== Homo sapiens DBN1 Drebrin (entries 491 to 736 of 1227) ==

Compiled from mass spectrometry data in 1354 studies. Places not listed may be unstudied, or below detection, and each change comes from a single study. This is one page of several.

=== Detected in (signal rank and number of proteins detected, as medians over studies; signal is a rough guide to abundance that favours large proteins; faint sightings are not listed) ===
- fibroblastic foci: rank 700 of 2000 (2 studies, 470 to 940)
- MDA-MB-231 cells: rank 1000 of 4100 (36 studies, middle half 710 to 1200)
- UPMM3 cells: rank 900 of 3200 (1 study)
- RC-K8 cells: rank 1400 of 7800 (1 study)
- melanoma tumor: rank 830 of 2700 (1 study)
- epithelium overlying fibroblastic foci: rank 800 of 2500 (1 study)
- HLE-B3 cells: rank 1100 of 4600 (1 study)
- K562 cells: rank 1200 of 5900 (23 studies, middle half 1000 to 1700)
- metastatic pancreatic ductal adenocarcinoma tumor: rank 1300 of 7000 (1 study)
- HPAF-II cells: rank 830 of 2700 (3 studies, 680 to 940)
- mural thrombus: rank 670 of 1700 (1 study)
- A549 cells: rank 1300 of 6200 (29 studies, middle half 720 to 1500)
- telencephalic organoids: rank 1200 of 5900 (1 study)
- UPMM2 cells: rank 880 of 3000 (1 study)
- lens: rank 480 of 880 (2 studies, 270 to 680)
- LM3 cells: rank 1200 of 5300 (1 study)
- SUIT-2 cells: rank 770 of 2300 (2 studies, 690 to 850)
- breast: rank 1100 of 4200 (4 studies, 930 to 1400)
- cerebellar cortex: rank 550 of 1100 (2 studies, 66 to 1000)
- SNU-387 cells: rank 1300 of 6300 (2 studies, 1000 to 1600)
- CFPAC-1 cells: rank 760 of 2200 (2 studies, 750 to 780)
- PEER cells: rank 960 of 3400 (1 study)
- craniopharyngioma: rank 1000 of 3600 (1 study)
- parietal cortex: rank 1000 of 3700 (1 study)
- colon submucosa/wall: rank 910 of 3000 (1 study)
- MOLM-13 cells: rank 1300 of 5800 (3 studies, 1100 to 2100)
- HFFF-TERT fibroblasts (Homo sapiens with human cytomegalovirus): rank 1300 of 5800 (1 study)
- cortex-derived Silk-Ovarioids: rank 400 of 580 (1 study)
- AML cells: rank 1300 of 5800 (4 studies, 760 to 3000)
- pancreatic neuroendocrine neoplasm: rank 1400 of 7000 (1 study)
- VCaP cells: rank 1300 of 6300 (2 studies, 1300 to 1400)
- HepG2 cells: rank 1300 of 5800 (21 studies, middle half 800 to 1700)
- kidney tubulointerstitium: rank 1400 of 6800 (1 study)
- induced hepatocytes: rank 1300 of 5900 (1 study)
- LNCaP-abl cells: rank 750 of 1900 (1 study)
- Mono-Mac-6 cells: rank 1300 of 6000 (1 study)
- medulla oblongata: rank 940 of 2900 (1 study)
- MDA-MB-435 cells: rank 790 of 2000 (1 study)
- endometrial stromal cells: rank 620 of 1300 (1 study)
- A549 cells (Homo sapiens with Simian adenovirus Y25 with Severe acute respiratory syndrome coronavirus 2): rank 1400 of 6400 (1 study)
- pheochromocytoma cells: rank 1100 of 3600 (1 study)
- breast cell lines: rank 860 of 2300 (1 study)
- mammary xenograft tumor (Homo sapiens with Mus musculus): rank 1600 of 8100 (1 study)
- hepatocyte-like cells: rank 1000 of 3300 (1 study)
- NCH82 cells: rank 910 of 2600 (1 study)
- AsPC-1 cells: rank 1100 of 4000 (3 studies, 1000 to 1700)
- pericytes: rank 1400 of 6500 (1 study)
- SCC-25 cells: rank 1000 of 3300 (1 study)
- urinary bladder: rank 1200 of 4600 (1 study)
- DLD-1 cells: rank 1700 of 8900 (3 studies, 1600 to 4700)
- dental pulp: rank 540 of 870 (1 study)
- LN-229 cells: rank 970 of 2900 (1 study)
- MCF-7 cells: rank 1200 of 4600 (28 studies, middle half 930 to 1700)
- infrarenal aorta: rank 890 of 2300 (1 study)
- muscle-tendon tissue: rank 1000 of 3000 (1 study)
- WaGa cells (Homo sapiens with Merkel cell polyomavirus): rank 1200 of 4200 (1 study)
- JSQ-3 cells: rank 1100 of 3300 (1 study)
- thoracic aorta: rank 1500 of 6800 (1 study)
- MDA-MB-231-LM2 cells: rank 1400 of 5600 (1 study)
- PL45 cells: rank 930 of 2500 (1 study)
- anterior lens capsule: rank 1400 of 5500 (1 study)
- NB4 cells: rank 1400 of 6000 (1 study)
- A549 cells (Homo sapiens with Severe acute respiratory syndrome coronavirus 2): rank 1200 of 4100 (4 studies, 720 to 1400)
- paraganglioma: rank 1100 of 3500 (1 study)
- 22Rv1 cells: rank 1400 of 5100 (8 studies, middle half 660 to 2000)
- organotypic epidermis: rank 1600 of 6700 (1 study)
- THP-1 cells: rank 1300 of 4800 (17 studies, middle half 670 to 2700)
- HepAD38 cells: rank 1300 of 4400 (1 study)
- WM-266-4 cells: rank 950 of 2500 (1 study)
- T cells: rank 1200 of 3700 (3 studies, 1000 to 2600)
- alveolar type 2 epithelial cells: rank 980 of 2600 (1 study)
- OKF6/TERT1 cells: rank 1200 of 4100 (1 study)
- urothelial tumoroids: rank 1200 of 3800 (1 study)
- K029A cells: rank 1600 of 6600 (1 study)
- pancreatic cancer cell lines: rank 1100 of 3500 (1 study)
- breast tumor: rank 1200 of 4100 (7 studies, 760 to 2400)
- Kasumi-1 cells: rank 1400 of 5000 (2 studies, 1300 to 1500)
- meningioma: rank 910 of 2100 (1 study)
- trigeminal ganglion: rank 940 of 2300 (1 study)
- OCI-AML5 cells: rank 1500 of 5900 (1 study)
- iris: rank 1000 of 2800 (1 study)
- colon organoids: rank 1500 of 5400 (2 studies, 1300 to 1700)
- SK-HEP-1 cells: rank 1200 of 3600 (1 study)
- cerebellum: rank 1200 of 3700 (5 studies, 670 to 1300)
- internal thoracic artery endothelial cells: rank 1100 of 3000 (1 study)
- patient-derived tumoroids: rank 1700 of 6600 (1 study)
- urothelial tumor cells: rank 1300 of 3700 (1 study)
- EGI-1 cells: rank 1600 of 5800 (1 study)
- leukocytes: rank 610 of 880 (1 study)
- HaCaT cells: rank 1900 of 8400 (3 studies, 1600 to 2400)
- trophectoderm-like cells: rank 1900 of 8600 (1 study)
- femoral artery: rank 1300 of 3600 (1 study)
- Huh1 cells: rank 1600 of 5900 (2 studies, 1500 to 1700)
- blastocyst: rank 1600 of 5800 (1 study)
- peripheral blood leukocytes: rank 1300 of 4100 (1 study)
- NCI-H660 cells: rank 2000 of 9500 (1 study)
- H1944 cells: rank 1100 of 2700 (1 study)
- CD34+ hematopoietic stem/progenitor cells: rank 1800 of 7000 (1 study)
- SD-1 cells: rank 1600 of 5700 (1 study)
- THP-1 macrophages: rank 1500 of 4900 (9 studies, middle half 980 to 2600)
- limbal epithelial stem cells: rank 1400 of 4100 (1 study)
- lung: rank 1300 of 3900 (8 studies, middle half 910 to 1500)
- CD8+ T cells: rank 1100 of 2600 (3 studies, 920 to 1300)
- MUTZ-3 cells: rank 1400 of 4200 (1 study)
- HMy2.C1R cells: rank 1900 of 7700 (1 study)
- MV4-11 cells: rank 1800 of 6700 (5 studies, 850 to 2800)
- Panc 10.05 cells: rank 1600 of 5500 (1 study)
- HCT-15 cells: rank 1700 of 5900 (2 studies, 170 to 3200)
- visceral adipose tissue: rank 1100 of 2300 (3 studies, 740 to 1500)
- brainstem: rank 1400 of 4000 (1 study)
- aortic valve: rank 1400 of 3800 (1 study)
- cardiac microtissue: rank 1300 of 3300 (1 study)
- MFM223 and MDA-MB-231 cells: rank 1900 of 6900 (1 study)
- C3A cells: rank 1300 of 3400 (1 study)
- pancreatic stroma: rank 1000 of 2000 (1 study)
- mitral valve: rank 1200 of 3000 (1 study)
- lung adenocarcinoma cells: rank 1900 of 7100 (2 studies, 1700 to 2100)
- MKN cells: rank 1100 of 2200 (1 study)
- OMM2.5 cells: rank 1300 of 3400 (1 study)
- oral squamous cell carcinoma: rank 1500 of 4600 (1 study)
- H460 cells: rank 1600 of 4800 (2 studies, 270 to 2900)
- bile duct: rank 1600 of 4600 (1 study)
- SQ20B cells: rank 1300 of 3200 (1 study)
- kidney cortex: rank 1600 of 4600 (2 studies, 1300 to 1900)
- NUGC cells: rank 1100 of 2200 (1 study)
- SK-BR-3 cells: rank 1800 of 5600 (3 studies, 890 to 1900)
- pancreas: rank 1900 of 6400 (2 studies, 1400 to 2300)
- T47D cells: rank 1600 of 4800 (7 studies, 890 to 2300)
- ovarian carcinoma: rank 1600 of 4400 (1 study)
- HPAC cells: rank 1200 of 2400 (3 studies, 860 to 1300)
- PeTa cells: rank 1400 of 3700 (1 study)
- gastric tumor stroma: rank 940 of 1500 (1 study)
- pancreatic tumor epithelium: rank 1400 of 3200 (1 study)
- MCF7-TR cells: rank 860 of 1300 (1 study)
- esophagus: rank 1800 of 5800 (3 studies, 1600 to 2100)
- triple-negative breast cancer cells: rank 1200 of 2300 (1 study)
- NCI-H23 cells: rank 1800 of 5400 (2 studies, 1600 to 2000)
- BT-20 cells: rank 2200 of 8100 (1 study)
- enteroids: rank 1900 of 6300 (1 study)
- Hs 766T cells: rank 1200 of 2400 (2 studies, 1100 to 1300)
- left atrial appendage: rank 1100 of 2200 (1 study)
- MDA-MB-415 cells: rank 1600 of 4000 (1 study)
- right atrium: rank 1800 of 5200 (2 studies, 1300 to 2300)
- pleura: rank 1800 of 5500 (1 study)
- monocytes: rank 1400 of 3000 (1 study)
- colon: rank 1700 of 4400 (5 studies, 1300 to 2600)
- skin organoid epidermis: rank 2100 of 7100 (1 study)
- skin: rank 1500 of 3700 (7 studies, 490 to 2800)
- Capan-2 cells: rank 1200 of 2400 (3 studies, 1100 to 1500)
- bone marrow leukemic blasts: rank 1200 of 2200 (1 study)
- H4 neuroglioma cells: rank 1500 of 3500 (1 study)
- DU145 cells: rank 2000 of 6200 (2 studies, 960 to 3100)
- endometrium: rank 1600 of 4000 (1 study)
- HL-60 cells: rank 2000 of 5700 (3 studies, 1400 to 3200)
- carotid atherosclerotic plaque: rank 1800 of 4400 (1 study)
- HSC-6 cells: rank 1500 of 3200 (1 study)
- head and neck squamous cell carcinoma tumor: rank 2600 of 9200 (1 study)
- 2-cell embryo: rank 2100 of 6100 (1 study)
- lung tumor: rank 1800 of 4700 (5 studies, 970 to 2300)
- lymphoblastoid cells: rank 1600 of 3600 (2 studies, 1400 to 1900)
- kidney: rank 1500 of 3200 (7 studies, 570 to 2400)
- AMO-1 cells: rank 1700 of 3900 (2 studies, 1500 to 1900)
- intestine: rank 1300 of 2200 (1 study)
- CD34+ bone marrow cells: rank 1800 of 4100 (1 study)
- meninges: rank 1400 of 2800 (2 studies, 1300 to 1600)
- pancreatic ductal adenocarcinoma xenograft (Homo sapiens with Mus musculus): rank 1500 of 2800 (1 study)
- H1792 cells: rank 1500 of 2900 (1 study)
- oral squamous cell carcinoma tissue: rank 1100 of 1700 (1 study)
- right atrial appendage: rank 1700 of 3900 (1 study)
- HCC1937 cells: rank 1800 of 4100 (1 study)
- THP-1 cells (Homo sapiens with Semliki Forest virus): rank 2000 of 4900 (1 study)
- skin mast cells: rank 1500 of 2900 (1 study)
- OCI-AML2 cells: rank 2200 of 6100 (1 study)
- skeletal muscle: rank 2000 of 4700 (3 studies, 1900 to 2800)
- tonsil: rank 2000 of 5000 (1 study)
- HFF cells infected with parasites (Toxoplasma gondii with Homo sapiens): rank 1800 of 4000 (1 study)
- nasal mucosa: rank 1800 of 4000 (1 study)
- LNCaP cells: rank 2100 of 5000 (8 studies, middle half 1200 to 2600)
- KM12C cells: rank 2400 of 6800 (1 study)
- liver metastasis: rank 2500 of 7000 (1 study)
- PLB-985 cells: rank 2300 of 5900 (1 study)
- nasal epithelium ALI culture (Homo sapiens with Severe acute respiratory syndrome coronavirus 2): rank 1900 of 4300 (1 study)
- VL-17A cells: rank 2300 of 6100 (1 study)
- MKN45 cells: rank 1500 of 2400 (1 study)
- THP-1 macrophages (Homo sapiens with Vaccinia virus): rank 2500 of 7200 (1 study)
- LS174T cells: rank 2300 of 6000 (1 study)
- acute myeloid leukemia cells: rank 2000 of 4300 (1 study)
- nasal epithelium ALI culture: rank 2000 of 4300 (1 study)
- jejunal enteroids: rank 2500 of 6700 (1 study)
- epidermis of skin equivalent: rank 1900 of 3700 (1 study)
- HaCaT cells (Homo sapiens with Human alphaherpesvirus 1): rank 2400 of 5800 (1 study)
- mobilized peripheral blood CD34+ cells: rank 2800 of 8300 (1 study)
- placenta barrier model: rank 2600 of 7000 (1 study)
- germinal vesicle oocytes: rank 2400 of 6000 (1 study)
- subcutaneous adipose tissue: rank 1500 of 2200 (3 studies, 670 to 2000)
- SCC61 cells: rank 1800 of 3300 (1 study)
- thrombus: rank 1500 of 2300 (1 study)
- left atrium: rank 2300 of 5300 (1 study)
- thyroid gland: rank 2100 of 4100 (2 studies, 1500 to 2700)
- CD3+ T cells: rank 1800 of 3100 (1 study)
- exocrine pancreas parenchyma: rank 1600 of 2500 (1 study)
- liver spheroids: rank 2500 of 5900 (1 study)
- esophageal epithelium: rank 1700 of 2500 (1 study)
- occipital artery: rank 2200 of 4200 (1 study)
- anus: rank 1700 of 2600 (1 study)
- colorectal cancer organoids: rank 2600 of 6200 (3 studies, 1700 to 3500)
- cartilage chondrocytes: rank 1900 of 3100 (1 study)
- adipocytes: rank 2100 of 3700 (2 studies, 1900 to 2300)
- ACH-3P cells: rank 1800 of 2600 (1 study)
- pancreatic islets: rank 2400 of 4700 (3 studies, 1500 to 3500)
- olfactory mucosa: rank 2000 of 3300 (1 study)
- colon mucosa: rank 2200 of 3700 (4 studies, 1800 to 2300)
- KM12 cells: rank 2600 of 5500 (2 studies, 2300 to 3000)
- blood: rank 2100 of 3400 (1 study)
- kidney tubules: rank 2500 of 5000 (1 study)
- soleus muscle: rank 2200 of 3600 (1 study)
- adipose tissue mast cells: rank 2000 of 3000 (1 study)
- articular chondrocytes: rank 3100 of 7200 (1 study)
- BxPC-3 cells: rank 2100 of 3300 (3 studies, 1100 to 2200)
- temporal artery: rank 2400 of 4200 (1 study)
- colorectal tumor: rank 2400 of 4000 (5 studies, 1600 to 3200)
- SK-MEL-2 cells: rank 3000 of 6600 (1 study)
- LS180 cells: rank 3900 of 11000 (1 study)
- left ventricle: rank 2700 of 5000 (3 studies, 2600 to 3200)
- EOL-1 cells: rank 2900 of 5900 (1 study)
- CD8+ CAR-T cells: rank 3000 of 6400 (1 study)
- prostate: rank 2600 of 4700 (2 studies, 1600 to 3600)
- rectal cancer: rank 2400 of 4000 (1 study)
- intestinal epithelial cell monolayers: rank 2900 of 5500 (1 study)
- cervical squamous cell carcinoma cells: rank 3100 of 6300 (1 study)
- interventricular septum: rank 2900 of 5400 (1 study)
- SiHa cells (Homo sapiens with Human papillomavirus type 16): rank 2500 of 3900 (1 study)
- heart: rank 2600 of 4400 (3 studies, 870 to 3000)
- GP2d cells: rank 3100 of 6200 (1 study)
- CD4+ T cells: rank 3500 of 7700 (2 studies, 2800 to 4200)
- adrenal gland: rank 3300 of 6900 (2 studies, 2700 to 3900)
- peripheral blood leukemia cells: rank 3000 of 5600 (3 studies, 2500 to 3300)
- testis: rank 3100 of 5700 (1 study)
- lymphoma cell lines: rank 3900 of 9100 (1 study)
- SCaBER cells: rank 3100 of 5400 (1 study)
- myocardium: rank 3200 of 6000 (1 study)
- liver: rank 2900 of 4800 (3 studies, 1300 to 3300)
- leukemic stem/progenitor cells: rank 3800 of 7800 (1 study)
- jejunal mucosa: rank 3600 of 6400 (1 study)
- NCI-H929 cells: rank 4100 of 8500 (1 study)
- bone marrow plasma cells: rank 3500 of 5900 (1 study)